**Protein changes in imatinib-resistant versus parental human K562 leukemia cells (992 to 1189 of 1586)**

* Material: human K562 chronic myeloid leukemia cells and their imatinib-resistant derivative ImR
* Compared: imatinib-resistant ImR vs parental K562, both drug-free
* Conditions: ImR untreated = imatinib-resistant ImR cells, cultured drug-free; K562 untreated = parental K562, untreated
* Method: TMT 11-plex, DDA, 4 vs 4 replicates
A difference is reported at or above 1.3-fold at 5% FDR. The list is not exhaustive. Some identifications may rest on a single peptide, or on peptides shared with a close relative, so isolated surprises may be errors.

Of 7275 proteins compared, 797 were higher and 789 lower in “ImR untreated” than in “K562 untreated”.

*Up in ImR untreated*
* GART Trifunctional purine biosynthetic protein adenosine-3; 1.5x, 4/4 agree
* PIGB GPI alpha-1,2-mannosyltransferase 3; 1.5x, 4/4 agree
* ECHDC1 Ethylmalonyl-CoA decarboxylase; 1.5x, 4/4 agree
* GMPPB Mannose-1-phosphate guanylyltransferase catalytic subunit beta; 1.5x, 4/4 agree
* MTCH2 Mitochondrial carrier homolog 2; 1.5x, 4/4 agree
* TXNDC2 Thioredoxin domain-containing protein 2; 1.5x, 4/4 agree
* GEMIN4 Gem-associated protein 4; 1.5x, 4/4 agree
* TXNRD2 Thioredoxin reductase 2, mitochondrial; 1.5x, 4/4 agree
* DOCK7 Dedicator of cytokinesis protein 7; 1.5x, 4/4 agree
* UGCG Ceramide glucosyltransferase; 1.5x, 4/4 agree
* GPR108 Protein GPR108; 1.5x, 4/4 agree
* PDLIM7 PDZ and LIM domain protein 7; 1.5x, 4/4 agree
* DLK1 Protein delta homolog 1; 1.5x, 4/4 agree
* MSMO1 Methylsterol monooxygenase 1; 1.5x, 4/4 agree
* ARL8A ADP-ribosylation factor-like protein 8A; 1.5x, 4/4 agree
* LAMC1 Laminin subunit gamma-1; 1.5x, 4/4 agree
* LRBA Lipopolysaccharide-responsive and beige-like anchor protein; 1.5x, 4/4 agree
* MTCH1 Mitochondrial carrier homolog 1; 1.5x, 4/4 agree
* TAMM41 Phosphatidate cytidylyltransferase, mitochondrial; 1.5x, 4/4 agree
* OGFOD1 Prolyl 3-hydroxylase OGFOD1; 1.5x, 4/4 agree
* DDX19B ATP-dependent RNA helicase DDX19B; 1.5x, 4/4 agree
* ADO 2-aminoethanethiol dioxygenase; 1.5x, 4/4 agree
* MTMR2 Phosphatidylinositol-3,5-bisphosphate 3-phosphatase MTMR2; 1.5x, 4/4 agree
* ODR4 Protein odr-4 homolog; 1.5x, 4/4 agree
* TMEM14C Transmembrane protein 14C; 1.5x, 4/4 agree
* MS4A3 Membrane-spanning 4-domains subfamily A member 3; 1.5x, 4/4 agree
* SCFD2 Sec1 family domain-containing protein 2; 1.5x, 4/4 agree
* TTC12 Tetratricopeptide repeat protein 12; 1.5x, 4/4 agree
* TBC1D4 TBC1 domain family member 4; 1.5x, 4/4 agree
* PMPCA Mitochondrial-processing peptidase subunit alpha; 1.5x, 4/4 agree
* PPID Peptidyl-prolyl cis-trans isomerase D; 1.5x, 4/4 agree
* TMED10 Transmembrane emp24 domain-containing protein 10; 1.5x, 4/4 agree
* MFSD4B Sodium-dependent glucose transporter 1; 1.5x, 4/4 agree
* ZNF670 Zinc finger protein 670; 1.5x, 4/4 agree
* QDPR Dihydropteridine reductase; 1.5x, 4/4 agree
* STON2 Stonin-2; 1.5x, 4/4 agree
* MRPL2 Large ribosomal subunit protein uL2m; 1.5x, 4/4 agree
* WDR18 WD repeat-containing protein 18; 1.5x, 4/4 agree
* PCCA Propionyl-CoA carboxylase alpha chain, mitochondrial; 1.5x, 4/4 agree
* ELP6 Elongator complex protein 6; 1.5x, 4/4 agree
* TP53I3 Quinone oxidoreductase PIG3; 1.5x, 4/4 agree
* RAB5A Ras-related protein Rab-5A; 1.5x, 4/4 agree
* IQGAP3 Ras GTPase-activating-like protein IQGAP3; 1.5x, 4/4 agree
* OXA1L Mitochondrial inner membrane protein OXA1L; 1.5x, 4/4 agree
* ZNF511 Zinc finger protein 511; 1.5x, 4/4 agree
* MRPS16 Small ribosomal subunit protein bS16m; 1.5x, 4/4 agree
* SLC30A9 Proton-coupled zinc antiporter SLC30A9, mitochondrial; 1.5x, 4/4 agree
* USP4 Ubiquitin carboxyl-terminal hydrolase 4; 1.5x, 4/4 agree
* NDUFS4 NADH dehydrogenase [ubiquinone] iron-sulfur protein 4, mitochondrial; 1.5x, 4/4 agree
* DHPS Deoxyhypusine synthase; 1.5x, 4/4 agree
* KDM4C Lysine-specific demethylase 4C; 1.5x, 4/4 agree
* SERPINB9 Serpin B9; 1.5x, 4/4 agree
* NOCT Nocturnin; 1.4x, 4/4 agree
* FBLN1 Fibulin-1; 1.4x, 4/4 agree
* MRPL27 Large ribosomal subunit protein bL27m; 1.4x, 4/4 agree
* SIRT6 NAD-dependent protein deacylase sirtuin-6; 1.4x, 4/4 agree
* SLC25A17 Peroxisomal membrane protein PMP34; 1.4x, 4/4 agree
* SLC20A1 Sodium-dependent phosphate transporter 1; 1.4x, 4/4 agree
* TIMM29 Mitochondrial import inner membrane translocase subunit Tim29; 1.4x, 4/4 agree
* NUTF2 Nuclear transport factor 2; 1.4x, 4/4 agree
* PPP2R5E Serine/threonine-protein phosphatase 2A 56 kDa regulatory subunit epsilon isoform; 1.4x, 4/4 agree
* MRPL10 Large ribosomal subunit protein uL10m; 1.4x, 4/4 agree
* ARF5 ADP-ribosylation factor 5; 1.4x, 4/4 agree
* CPNE1 Copine-1; 1.4x, 4/4 agree
* NDUFV1 NADH dehydrogenase [ubiquinone] flavoprotein 1, mitochondrial; 1.4x, 4/4 agree
* TTC13 Tetratricopeptide repeat protein 13; 1.4x, 4/4 agree
* MRPL18 Large ribosomal subunit protein uL18m; 1.4x, 4/4 agree
* SMN1 Survival motor neuron protein; 1.4x, 4/4 agree
* CRBN Protein cereblon; 1.4x, 4/4 agree
* PTPRF Receptor-type tyrosine-protein phosphatase F; 1.4x, 4/4 agree
* SNAPC4 snRNA-activating protein complex subunit 4; 1.4x, 4/4 agree
* SLC25A6 ADP/ATP translocase 3; 1.4x, 4/4 agree
* ZNF721 Zinc finger protein 721; 1.4x, 4/4 agree
* POLRMT DNA-directed RNA polymerase, mitochondrial; 1.4x, 4/4 agree
* IBA57 Iron-sulfur cluster assembly factor IBA57, mitochondrial; 1.4x, 4/4 agree
* ZNF330 Zinc finger protein 330; 1.4x, 4/4 agree
* GET3 ATPase GET3; 1.4x, 4/4 agree
* USP19 Ubiquitin carboxyl-terminal hydrolase 19; 1.4x, 4/4 agree
* ATN1 Atrophin-1; 1.4x, 4/4 agree
* PDHA1 Pyruvate dehydrogenase E1 component subunit alpha, somatic form, mitochondrial; 1.4x, 4/4 agree
* MCUB Calcium uniporter regulatory subunit MCUb, mitochondrial; 1.4x, 4/4 agree
* DPH1 2-(3-amino-3-carboxypropyl)histidine synthase subunit 1; 1.4x, 4/4 agree
* GHITM Growth hormone-inducible transmembrane protein; 1.4x, 4/4 agree
* DDX12P Putative ATP-dependent DNA helicase DDX12; 1.4x, 2/2 agree
* PDZD8 PDZ domain-containing protein 8; 1.4x, 4/4 agree
* FLAD1 FAD synthase; 1.4x, 4/4 agree
* TRABD TraB domain-containing protein; 1.4x, 4/4 agree
* TUBB1 Tubulin beta-1 chain; 1.4x, 4/4 agree
* INF2 Inverted formin-2; 1.4x, 4/4 agree
* CIAO1 Probable cytosolic iron-sulfur protein assembly protein CIAO1; 1.4x, 4/4 agree
* PROSER2 Proline and serine-rich protein 2; 1.4x, 4/4 agree
* RFT1 Man(5)GlcNAc(2)-PP-dolichol translocation protein RFT1; 1.4x, 4/4 agree
* ARAF Serine/threonine-protein kinase A-Raf; 1.4x, 4/4 agree
* PHKA1 Phosphorylase b kinase regulatory subunit alpha, skeletal muscle isoform; 1.4x, 4/4 agree
* NDUFB11 NADH dehydrogenase [ubiquinone] 1 beta subcomplex subunit 11, mitochondrial; 1.4x, 4/4 agree
* CELF1 CUGBP Elav-like family member 1; 1.4x, 4/4 agree
* RNF25 E3 ubiquitin-protein ligase RNF25; 1.4x, 4/4 agree
* MRPL3 Large ribosomal subunit protein uL3m; 1.4x, 4/4 agree
* MDN1 Midasin; 1.4x, 4/4 agree

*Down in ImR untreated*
* HMGB1 High mobility group protein B1; 1.5x, 4/4 agree
* PLBD1 Phospholipase B-like 1; 1.5x, 4/4 agree
* STEEP1 STING ER exit protein; 1.5x, 4/4 agree
* NOL7 U3 small nucleolar RNA-associated protein NOL7; 1.4x, 4/4 agree
* MRI1 Methylthioribose-1-phosphate isomerase; 1.4x, 4/4 agree
* MAP2K1 Dual specificity mitogen-activated protein kinase kinase 1; 1.4x, 4/4 agree
* TUBA8 Tubulin alpha-8 chain; 1.4x, 4/4 agree
* NDE1 Nuclear distribution protein nudE homolog 1; 1.4x, 4/4 agree
* DPF2 Zinc finger protein ubi-d4; 1.4x, 4/4 agree
* CASP8 Caspase-8; 1.4x, 4/4 agree
* PGD 6-phosphogluconate dehydrogenase, decarboxylating; 1.4x, 4/4 agree
* SMARCE1 SWI/SNF-related matrix-associated actin-dependent regulator of chromatin subfamily E member 1; 1.4x, 4/4 agree
* MYDGF Myeloid-derived growth factor; 1.4x, 4/4 agree
* DNAJC1 DnaJ homolog subfamily C member 1; 1.4x, 4/4 agree
* ARRB1 Beta-arrestin-1; 1.4x, 4/4 agree
* NUDC Nuclear migration protein nudC; 1.4x, 4/4 agree
* IFT25 Intraflagellar transport protein 25 homolog; 1.4x, 4/4 agree
* CMTM3 CKLF-like MARVEL transmembrane domain-containing protein 3; 1.4x, 4/4 agree
* TBC1D5 TBC1 domain family member 5; 1.4x, 4/4 agree
* MAPKAPK3 MAP kinase-activated protein kinase 3; 1.4x, 4/4 agree
* PPIA Peptidyl-prolyl cis-trans isomerase A; 1.4x, 4/4 agree
* NKRF NF-kappa-B-repressing factor; 1.4x, 4/4 agree
* CTSA Lysosomal protective protein; 1.4x, 4/4 agree
* ING2 Inhibitor of growth protein 2; 1.4x, 4/4 agree
* CDK6 Cyclin-dependent kinase 6; 1.4x, 4/4 agree
* RPAP2 Putative RNA polymerase II subunit B1 CTD phosphatase RPAP2; 1.4x, 4/4 agree
* LBR Delta(14)-sterol reductase LBR; 1.4x, 4/4 agree
* TRIM4 E3 ubiquitin-protein ligase TRIM4; 1.4x, 4/4 agree
* PLXNB2 Plexin-B2; 1.4x, 4/4 agree
* CD2AP CD2-associated protein; 1.4x, 4/4 agree
* MGA MAX gene-associated protein; 1.4x, 4/4 agree
* USP7 Ubiquitin carboxyl-terminal hydrolase 7; 1.4x, 4/4 agree
* NFATC2IP NFATC2-interacting protein; 1.4x, 4/4 agree
* SDF2L1 Stromal cell-derived factor 2-like protein 1; 1.4x, 4/4 agree
* MSI2 RNA-binding protein Musashi homolog 2; 1.4x, 4/4 agree
* RETSAT All-trans-retinol 13,14-reductase; 1.4x, 4/4 agree
* GNS N-acetylglucosamine-6-sulfatase; 1.4x, 4/4 agree
* OPLAH 5-oxoprolinase; 1.4x, 4/4 agree
* PSIP1 PC4 and SFRS1-interacting protein; 1.4x, 4/4 agree
* SLC12A6 Solute carrier family 12 member 6; 1.4x, 4/4 agree
* UBAP1 Ubiquitin-associated protein 1; 1.4x, 4/4 agree
* UBTF Nucleolar transcription factor 1; 1.4x, 4/4 agree
* MAZ Myc-associated zinc finger protein; 1.4x, 4/4 agree
* DOCK11 Dedicator of cytokinesis protein 11; 1.4x, 4/4 agree
* OBI1 ORC ubiquitin ligase 1; 1.4x, 4/4 agree
* FUBP1 Far upstream element-binding protein 1; 1.4x, 4/4 agree
* PPP1R2 Protein phosphatase inhibitor 2; 1.4x, 4/4 agree
* CLCC1 Chloride channel CLIC-like protein 1; 1.4x, 4/4 agree
* TACC3 Transforming acidic coiled-coil-containing protein 3; 1.4x, 4/4 agree
* CDCA5 Sororin; 1.4x, 4/4 agree
* ANKRD13A Ankyrin repeat domain-containing protein 13A; 1.4x, 4/4 agree
* TECR Very-long-chain enoyl-CoA reductase; 1.4x, 4/4 agree
* PML Protein PML; 1.4x, 4/4 agree
* PEBP1 Phosphatidylethanolamine-binding protein 1; 1.4x, 4/4 agree
* HEBP2 Heme-binding protein 2; 1.4x, 4/4 agree
* RUFY1 RUN and FYVE domain-containing protein 1; 1.4x, 4/4 agree
* CREBBP CREB-binding protein; 1.4x, 4/4 agree
* FUCA1 Tissue alpha-L-fucosidase; 1.4x, 4/4 agree
* CAMK2G Calcium/calmodulin-dependent protein kinase type II subunit gamma; 1.4x, 4/4 agree
* TMPO Lamina-associated polypeptide 2, isoforms beta/gamma; 1.4x, 4/4 agree
* GLUL Glutamine synthetase; 1.4x, 4/4 agree
* SDC3 Syndecan-3; 1.4x, 4/4 agree
* ERICH1 Glutamate-rich protein 1; 1.4x, 4/4 agree
* IWS1 Protein IWS1 homolog; 1.4x, 4/4 agree
* DHFR Dihydrofolate reductase; 1.4x, 4/4 agree
* CASP10 Caspase-10; 1.4x, 4/4 agree
* H1-10 Histone H1.10; 1.4x, 4/4 agree
* CRIPT Cysteine-rich PDZ-binding protein; 1.4x, 4/4 agree
* RCOR3 REST corepressor 3; 1.4x, 4/4 agree
* GRIPAP1 GRIP1-associated protein 1; 1.4x, 4/4 agree
* SRSF4 Serine/arginine-rich splicing factor 4; 1.4x, 4/4 agree
* AFTPH Aftiphilin; 1.4x, 4/4 agree
* ERBIN Erbin; 1.4x, 4/4 agree
* EEA1 Early endosome antigen 1; 1.4x, 4/4 agree
* ZFP91 E3 ubiquitin-protein ligase ZFP91; 1.4x, 4/4 agree
* GTF2I General transcription factor II-I; 1.4x, 4/4 agree
* HSPB1 Heat shock protein beta-1; 1.4x, 4/4 agree
* ATAD2 ATPase family AAA domain-containing protein 2; 1.4x, 4/4 agree
* ZNF629 Zinc finger protein 629; 1.4x, 4/4 agree
* ZNF888 Zinc finger protein 888; 1.4x, 4/4 agree
* PSME3IP1 PSME3-interacting protein; 1.4x, 4/4 agree
* WDR91 WD repeat-containing protein 91; 1.4x, 4/4 agree
* SOS1 Son of sevenless homolog 1; 1.4x, 4/4 agree
* TAOK3 Serine/threonine-protein kinase TAO3; 1.4x, 4/4 agree
* CBL E3 ubiquitin-protein ligase CBL; 1.4x, 4/4 agree
* SLC9A6 Sodium/hydrogen exchanger 6; 1.4x, 4/4 agree
* PRC1 Protein regulator of cytokinesis 1; 1.4x, 4/4 agree
* ZFYVE19 Abscission/NoCut checkpoint regulator; 1.4x, 4/4 agree
* HNRNPC Heterogeneous nuclear ribonucleoproteins C1/C2; 1.4x, 4/4 agree
* INCENP Inner centromere protein; 1.4x, 4/4 agree
* BUB1 Mitotic checkpoint serine/threonine-protein kinase BUB1; 1.4x, 4/4 agree
* CAPZB F-actin-capping protein subunit beta; 1.4x, 4/4 agree
* PUS7 Pseudouridylate synthase 7 homolog; 1.4x, 4/4 agree
* HCFC1 Host cell factor 1; 1.4x, 4/4 agree
* DDI2 Protein DDI1 homolog 2; 1.4x, 4/4 agree
* FAM133B Protein FAM133B; 1.4x, 4/4 agree
* UTRN Utrophin; 1.4x, 4/4 agree
* RAD54B DNA repair and recombination protein RAD54B; 1.4x, 4/4 agree
* UBR3 E3 ubiquitin-protein ligase UBR3; 1.4x, 4/4 agree